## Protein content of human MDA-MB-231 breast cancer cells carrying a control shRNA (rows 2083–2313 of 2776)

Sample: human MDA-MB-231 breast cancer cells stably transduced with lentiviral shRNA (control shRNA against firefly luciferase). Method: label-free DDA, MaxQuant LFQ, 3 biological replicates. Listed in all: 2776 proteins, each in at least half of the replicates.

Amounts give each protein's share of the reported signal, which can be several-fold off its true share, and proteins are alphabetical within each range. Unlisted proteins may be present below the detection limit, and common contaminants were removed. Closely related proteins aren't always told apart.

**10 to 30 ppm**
{"symbol": "ABHD12", "protein": "Lysophosphatidylserine lipase ABHD12"}
{"symbol": "ABI1", "protein": "Abl interactor 1"}
{"symbol": "ACAD8", "protein": "Isobutyryl-CoA dehydrogenase, mitochondrial"}
{"symbol": "ACBD5", "protein": "Acyl-CoA-binding domain-containing protein 5"}
{"symbol": "ACP1", "protein": "Low molecular weight phosphotyrosine protein phosphatase"}
{"symbol": "ADPGK", "protein": "ADP-dependent glucokinase"}
{"symbol": "AFAP1L2", "protein": "Actin filament-associated protein 1-like 2"}
{"symbol": "AFDN", "protein": "Afadin"}
{"symbol": "AMPD2", "protein": "AMP deaminase 2"}
{"symbol": "AP1G1", "protein": "AP-1 complex subunit gamma-1"}
{"symbol": "AP2A2", "protein": "AP-2 complex subunit alpha-2"}
{"symbol": "APP", "protein": "Amyloid-beta precursor protein"}
{"symbol": "ATAD1", "protein": "Outer mitochondrial transmembrane helix translocase"}
{"symbol": "ATAD2", "protein": "ATPase family AAA domain-containing protein 2"}
{"symbol": "ATP6V1B2/ATP6V1B1", "protein": "V-type proton ATPase subunit B, brain isoform"}
{"symbol": "ATP6V1G1", "protein": "V-type proton ATPase subunit G 1"}
{"symbol": "AUP1", "protein": "Lipid droplet-regulating VLDL assembly factor AUP1"}
{"symbol": "BCAM", "protein": "Basal cell adhesion molecule"}
{"symbol": "BNIP1", "protein": "Vesicle transport protein SEC20"}
{"symbol": "BPNT1", "protein": "3'(2'),5'-bisphosphate nucleotidase 1"}
{"symbol": "BPTF", "protein": "Nucleosome-remodeling factor subunit BPTF"}
{"symbol": "BUD31", "protein": "Protein BUD31 homolog"}
{"symbol": "CAV2", "protein": "Caveolin-2"}
{"symbol": "CC2D1A", "protein": "Coiled-coil and C2 domain-containing protein 1A"}
{"symbol": "CCDC137", "protein": "Coiled-coil domain-containing protein 137"}
{"symbol": "CCDC9B", "protein": "Coiled-coil domain-containing protein 9B"}
{"symbol": "CCNB1", "protein": "G2/mitotic-specific cyclin-B1"}
{"symbol": "CD320", "protein": "CD320 antigen"}
{"symbol": "CDKAL1", "protein": "Threonylcarbamoyladenosine tRNA methylthiotransferase"}
{"symbol": "CENPV", "protein": "Centromere protein V"}
{"symbol": "CHCHD4", "protein": "Mitochondrial intermembrane space import and assembly protein 40"}
{"symbol": "CHMP6", "protein": "Charged multivesicular body protein 6"}
{"symbol": "CLCC1", "protein": "Chloride channel CLIC-like protein 1"}
{"symbol": "CLNS1A", "protein": "Methylosome subunit pICln"}
{"symbol": "COIL", "protein": "Coilin"}
{"symbol": "COPG2", "protein": "Coatomer subunit gamma-2"}
{"symbol": "COPS6", "protein": "COP9 signalosome complex subunit 6"}
{"symbol": "COX17", "protein": "Cytochrome c oxidase copper chaperone"}
{"symbol": "CRIM1", "protein": "Cysteine-rich motor neuron 1 protein"}
{"symbol": "CSNK1A1", "protein": "Casein kinase I isoform alpha"}
{"symbol": "CUL1", "protein": "Cullin-1"}
{"symbol": "CUL3", "protein": "Cullin-3"}
{"symbol": "CZIB", "protein": "CXXC motif containing zinc binding protein"}
{"symbol": "DAGLB", "protein": "Diacylglycerol lipase-beta"}
{"symbol": "DCTN3", "protein": "Dynactin subunit 3"}
{"symbol": "DCTPP1", "protein": "dCTP pyrophosphatase 1"}
{"symbol": "DDRGK1", "protein": "DDRGK domain-containing protein 1"}
{"symbol": "DEGS1", "protein": "Sphingolipid delta(4)-desaturase DES1"}
{"symbol": "DHRS7B", "protein": "Dehydrogenase/reductase SDR family member 7B"}
{"symbol": "DHX38", "protein": "Pre-mRNA-splicing factor ATP-dependent RNA helicase PRP16"}
{"symbol": "DLG1", "protein": "Disks large homolog 1"}
{"symbol": "DLGAP5", "protein": "Disks large-associated protein 5"}
{"symbol": "DNAAF5", "protein": "Dynein axonemal assembly factor 5"}
{"symbol": "DNAJA3", "protein": "DnaJ homolog subfamily A member 3, mitochondrial"}
{"symbol": "DNAJC5", "protein": "DnaJ homolog subfamily C member 5"}
{"symbol": "DPF2", "protein": "Zinc finger protein ubi-d4"}
{"symbol": "DPY30", "protein": "Protein dpy-30 homolog"}
{"symbol": "EIF2B5", "protein": "Translation initiation factor eIF2B subunit epsilon"}
{"symbol": "EMC8", "protein": "ER membrane protein complex subunit 8"}
{"symbol": "ERVK3-1", "protein": "Endogenous retrovirus group K3 member 1"}
{"symbol": "ESAM", "protein": "Endothelial cell-selective adhesion molecule"}
{"symbol": "FASTKD2", "protein": "FAST kinase domain-containing protein 2, mitochondrial"}
{"symbol": "FMNL1", "protein": "Formin-like protein 1"}
{"symbol": "FOSL1", "protein": "Fos-related antigen 1"}
{"symbol": "FRG1", "protein": "Protein FRG1"}
{"symbol": "GIGYF2", "protein": "GRB10-interacting GYF protein 2"}
{"symbol": "GLRX5", "protein": "Glutaredoxin-related protein 5, mitochondrial"}
{"symbol": "GLTP", "protein": "Glycolipid transfer protein"}
{"symbol": "GNAQ", "protein": "Guanine nucleotide-binding protein G(q) subunit alpha"}
{"symbol": "GNE", "protein": "Bifunctional UDP-N-acetylglucosamine 2-epimerase/N-acetylmannosamine kinase"}
{"symbol": "GOLGA4", "protein": "Golgin subfamily A member 4"}
{"symbol": "GPX1", "protein": "Glutathione peroxidase 1"}
{"symbol": "GRN", "protein": "Progranulin"}
{"symbol": "GSR", "protein": "Glutathione reductase, mitochondrial"}
{"symbol": "GTF3C4", "protein": "General transcription factor 3C polypeptide 4"}
{"symbol": "HECTD1", "protein": "E3 ubiquitin-protein ligase HECTD1"}
{"symbol": "HSPA14", "protein": "Heat shock 70 kDa protein 14"}
{"symbol": "IDI1", "protein": "Isopentenyl-diphosphate Delta-isomerase 1"}
{"symbol": "IGBP1", "protein": "Immunoglobulin-binding protein 1"}
{"symbol": "IMP3", "protein": "U3 small nucleolar ribonucleoprotein protein IMP3"}
{"symbol": "IMP4", "protein": "U3 small nucleolar ribonucleoprotein protein IMP4"}
{"symbol": "INTS3", "protein": "Integrator complex subunit 3"}
{"symbol": "ISCU", "protein": "Iron-sulfur cluster assembly enzyme ISCU"}
{"symbol": "KCTD12", "protein": "BTB/POZ domain-containing protein KCTD12"}
{"symbol": "KIF11", "protein": "Kinesin-like protein KIF11"}
{"symbol": "KYAT3", "protein": "Kynurenine--oxoglutarate transaminase 3"}
{"symbol": "LAMB3", "protein": "Laminin subunit beta-3"}
{"symbol": "LAMC1", "protein": "Laminin subunit gamma-1"}
{"symbol": "LCLAT1", "protein": "Lysocardiolipin acyltransferase 1"}
{"symbol": "LIMCH1", "protein": "LIM and calponin homology domains-containing protein 1"}
{"symbol": "LNPEP", "protein": "Leucyl-cystinyl aminopeptidase"}
{"symbol": "LRRC8A", "protein": "Volume-regulated anion channel subunit LRRC8A"}
{"symbol": "LZIC", "protein": "Protein LZIC"}
{"symbol": "METTL3", "protein": "N(6)-adenosine-methyltransferase catalytic subunit METTL3"}
{"symbol": "MFGE8", "protein": "Lactadherin"}
{"symbol": "MFSD10", "protein": "Major facilitator superfamily domain-containing protein 10"}
{"symbol": "MIA3", "protein": "Transport and Golgi organization protein 1 homolog"}
{"symbol": "MIDEAS", "protein": "Mitotic deacetylase-associated SANT domain protein"}
{"symbol": "MMP14", "protein": "Matrix metalloproteinase-14"}
{"symbol": "MNAT1", "protein": "CDK-activating kinase assembly factor MAT1"}
{"symbol": "MORF4L1", "protein": "Mortality factor 4-like protein 1"}
{"symbol": "MRPL15", "protein": "Large ribosomal subunit protein uL15m"}
{"symbol": "MRPL4", "protein": "Large ribosomal subunit protein uL4m"}
{"symbol": "MRPL40", "protein": "Large ribosomal subunit protein mL40"}
{"symbol": "MRPL45", "protein": "Large ribosomal subunit protein mL45"}
{"symbol": "MRPL53", "protein": "Large ribosomal subunit protein mL53"}
{"symbol": "MTCH1", "protein": "Mitochondrial carrier homolog 1"}
{"symbol": "MYL6B", "protein": "Myosin light chain 6B"}
{"symbol": "MYLK", "protein": "Myosin light chain kinase, smooth muscle"}
{"symbol": "MYO18A", "protein": "Unconventional myosin-XVIIIa"}
{"symbol": "NAA25", "protein": "N-alpha-acetyltransferase 25, NatB auxiliary subunit"}
{"symbol": "NACC1", "protein": "Nucleus accumbens-associated protein 1"}
{"symbol": "NAPG", "protein": "Gamma-soluble NSF attachment protein"}
{"symbol": "NCBP3", "protein": "Nuclear cap-binding protein subunit 3"}
{"symbol": "NCOR1", "protein": "Nuclear receptor corepressor 1"}
{"symbol": "NDUFA5", "protein": "NADH dehydrogenase [ubiquinone] 1 alpha subcomplex subunit 5"}
{"symbol": "NDUFA7", "protein": "NADH dehydrogenase [ubiquinone] 1 alpha subcomplex subunit 7"}
{"symbol": "NDUFB1", "protein": "NADH dehydrogenase [ubiquinone] 1 beta subcomplex subunit 1"}
{"symbol": "NDUFB9", "protein": "NADH dehydrogenase [ubiquinone] 1 beta subcomplex subunit 9"}
{"symbol": "NDUFS2", "protein": "NADH dehydrogenase [ubiquinone] iron-sulfur protein 2, mitochondrial"}
{"symbol": "NDUFS8", "protein": "NADH dehydrogenase [ubiquinone] iron-sulfur protein 8, mitochondrial"}
{"symbol": "NEMF", "protein": "Ribosome quality control complex subunit NEMF"}
{"symbol": "NHLRC2", "protein": "NHL repeat-containing protein 2"}
{"symbol": "NHP2", "protein": "H/ACA ribonucleoprotein complex subunit 2"}
{"symbol": "NIT2", "protein": "Omega-amidase NIT2"}
{"symbol": "NKX2-1/NKX2-4", "protein": "Homeobox protein Nkx-2.1"}
{"symbol": "NLN", "protein": "Neurolysin, mitochondrial"}
{"symbol": "NOC4L", "protein": "Nucleolar complex protein 4 homolog"}
{"symbol": "NOL11", "protein": "Nucleolar protein 11"}
{"symbol": "NOP53", "protein": "Ribosome biogenesis protein NOP53"}
{"symbol": "NSD2", "protein": "Histone-lysine N-methyltransferase NSD2"}
{"symbol": "NUDT19", "protein": "Acyl-coenzyme A diphosphatase NUDT19"}
{"symbol": "NUSAP1", "protein": "Nucleolar and spindle-associated protein 1"}
{"symbol": "OSGEP", "protein": "tRNA N6-adenosine threonylcarbamoyltransferase"}
{"symbol": "PAPOLA", "protein": "Poly(A) polymerase alpha"}
{"symbol": "PBDC1", "protein": "Protein PBDC1"}
{"symbol": "PCM1", "protein": "Pericentriolar material 1 protein"}
{"symbol": "PDCD4", "protein": "Programmed cell death protein 4"}
{"symbol": "PDXK", "protein": "Pyridoxal kinase"}
{"symbol": "PI4K2A", "protein": "Phosphatidylinositol 4-kinase type 2-alpha"}
{"symbol": "PNO1", "protein": "RNA-binding protein PNO1"}
{"symbol": "PNPLA6", "protein": "Patatin-like phospholipase domain-containing protein 6"}
{"symbol": "POLR1D", "protein": "DNA-directed RNA polymerases I and III subunit RPAC2"}
{"symbol": "POLR2C", "protein": "DNA-directed RNA polymerase II subunit RPB3"}
{"symbol": "PPIE", "protein": "Peptidyl-prolyl cis-trans isomerase E"}
{"symbol": "PPIL3", "protein": "Peptidyl-prolyl cis-trans isomerase-like 3"}
{"symbol": "PPM1F", "protein": "Protein phosphatase 1F"}
{"symbol": "PPME1", "protein": "Protein phosphatase methylesterase 1"}
{"symbol": "PPP1R8", "protein": "Nuclear inhibitor of protein phosphatase 1"}
{"symbol": "PPP2R5C", "protein": "Serine/threonine-protein phosphatase 2A 56 kDa regulatory subunit gamma isoform"}
{"symbol": "PPP5C", "protein": "Serine/threonine-protein phosphatase 5"}
{"symbol": "PRC1", "protein": "Protein regulator of cytokinesis 1"}
{"symbol": "PRKCA", "protein": "Protein kinase C alpha type"}
{"symbol": "PRMT3", "protein": "Protein arginine N-methyltransferase 3"}
{"symbol": "PTRHD1", "protein": "Putative peptidyl-tRNA hydrolase PTRHD1"}
{"symbol": "PUM1", "protein": "Pumilio homolog 1"}
{"symbol": "PURA", "protein": "Transcriptional activator protein Pur-alpha"}
{"symbol": "RAB13", "protein": "Ras-related protein Rab-13"}
{"symbol": "RAB23", "protein": "Ras-related protein Rab-23"}
{"symbol": "RAB35", "protein": "Ras-related protein Rab-35"}
{"symbol": "RAMAC/RAMACL", "protein": "RNA guanine-N7 methyltransferase activating subunit"}
{"symbol": "RANBP3", "protein": "Ran-binding protein 3"}
{"symbol": "RB1", "protein": "Retinoblastoma-associated protein"}
{"symbol": "RBMS1", "protein": "RNA-binding motif, single-stranded-interacting protein 1"}
{"symbol": "RFC2", "protein": "Replication factor C subunit 2"}
{"symbol": "RIOX1", "protein": "Ribosomal oxygenase 1"}
{"symbol": "RNASEH2A", "protein": "Ribonuclease H2 subunit A"}
{"symbol": "RPRD1A", "protein": "Regulation of nuclear pre-mRNA domain-containing protein 1A"}
{"symbol": "RTCA", "protein": "RNA 3'-terminal phosphate cyclase"}
{"symbol": "RUNX1", "protein": "Runt-related transcription factor 1"}
{"symbol": "SAAL1", "protein": "Protein SAAL1"}
{"symbol": "SCYL1", "protein": "N-terminal kinase-like protein"}
{"symbol": "SEH1L", "protein": "Nucleoporin SEH1"}
{"symbol": "SEL1L", "protein": "Protein sel-1 homolog 1"}
{"symbol": "SELENOF", "protein": "Selenoprotein F"}
{"symbol": "SFSWAP", "protein": "Splicing factor, suppressor of white-apricot homolog"}
{"symbol": "SGPL1", "protein": "Sphingosine-1-phosphate lyase 1"}
{"symbol": "SH3GLB2", "protein": "Endophilin-B2"}
{"symbol": "SHCBP1", "protein": "SHC SH2 domain-binding protein 1"}
{"symbol": "SLC25A1", "protein": "Tricarboxylate transport protein, mitochondrial"}
{"symbol": "SLC29A1", "protein": "Equilibrative nucleoside transporter 1"}
{"symbol": "SLC35A4", "protein": "SLC35A4 upstream open reading frame protein"}
{"symbol": "SLC39A14", "protein": "Metal cation symporter ZIP14"}
{"symbol": "SLK", "protein": "STE20-like serine/threonine-protein kinase"}
{"symbol": "SMTN", "protein": "Smoothelin"}
{"symbol": "SMYD3", "protein": "Histone-lysine N-methyltransferase SMYD3"}
{"symbol": "SNX2", "protein": "Sorting nexin-2"}
{"symbol": "SPIN1/SPIN3", "protein": "Spindlin-1"}
{"symbol": "SRP19", "protein": "Signal recognition particle 19 kDa protein"}
{"symbol": "STRN3", "protein": "Striatin-3"}
{"symbol": "STX10", "protein": "Syntaxin-10"}
{"symbol": "STXBP2", "protein": "Syntaxin-binding protein 2"}
{"symbol": "SUCLA2", "protein": "Succinate--CoA ligase [ADP-forming] subunit beta, mitochondrial"}
{"symbol": "SUZ12", "protein": "Polycomb protein SUZ12"}
{"symbol": "SYAP1", "protein": "Synapse-associated protein 1"}
{"symbol": "TAGLN", "protein": "Transgelin"}
{"symbol": "TAGLN3", "protein": "Transgelin-3"}
{"symbol": "TBL2", "protein": "Transducin beta-like protein 2"}
{"symbol": "TEX264", "protein": "Testis-expressed protein 264"}
{"symbol": "THOC6", "protein": "THO complex subunit 6"}
{"symbol": "THOC7", "protein": "THO complex subunit 7"}
{"symbol": "TOR4A", "protein": "Torsin-4A"}
{"symbol": "TRIM33", "protein": "E3 ubiquitin-protein ligase TRIM33"}
{"symbol": "TRIP11", "protein": "Thyroid receptor-interacting protein 11"}
{"symbol": "TRMT1", "protein": "tRNA (guanine(26)-N(2))-dimethyltransferase"}
{"symbol": "TRMT61A", "protein": "tRNA (adenine(58)-N(1))-methyltransferase catalytic subunit TRMT61A"}
{"symbol": "TSFM", "protein": "Elongation factor Ts, mitochondrial"}
{"symbol": "TSSC4", "protein": "U5 small nuclear ribonucleoprotein TSSC4"}
{"symbol": "TST", "protein": "Thiosulfate sulfurtransferase"}
{"symbol": "TUBG1/TUBG2", "protein": "Tubulin gamma-1 chain"}
{"symbol": "UBE2H", "protein": "Ubiquitin-conjugating enzyme E2 H"}
{"symbol": "UBE3C", "protein": "Ubiquitin-protein ligase E3C"}
{"symbol": "UBE4A", "protein": "Ubiquitin conjugation factor E4 A"}
{"symbol": "UBQLN2", "protein": "Ubiquilin-2"}
{"symbol": "UBR7", "protein": "Putative E3 ubiquitin-protein ligase UBR7"}
{"symbol": "URB1", "protein": "Nucleolar pre-ribosomal-associated protein 1"}
{"symbol": "UTP6", "protein": "U3 small nucleolar RNA-associated protein 6 homolog"}
{"symbol": "VAC14", "protein": "Protein VAC14 homolog"}
{"symbol": "VIRMA", "protein": "Protein virilizer homolog"}
{"symbol": "WAPL", "protein": "Wings apart-like protein homolog"}
{"symbol": "WARS2", "protein": "Tryptophan--tRNA ligase, mitochondrial"}
{"symbol": "WDR33", "protein": "pre-mRNA 3' end processing protein WDR33"}
{"symbol": "WDR75", "protein": "WD repeat-containing protein 75"}
{"symbol": "WDR77", "protein": "Methylosome protein WDR77"}
{"symbol": "WDR82", "protein": "WD repeat-containing protein 82"}
{"symbol": "XPOT", "protein": "Exportin-T"}
{"symbol": "XRCC1", "protein": "DNA repair protein XRCC1"}
{"symbol": "YARS2", "protein": "Tyrosine--tRNA ligase, mitochondrial"}
{"symbol": "YES1", "protein": "Tyrosine-protein kinase Yes"}
{"symbol": "ZFP91", "protein": "E3 ubiquitin-protein ligase ZFP91"}
{"symbol": "ZRANB2", "protein": "Zinc finger Ran-binding domain-containing protein 2"}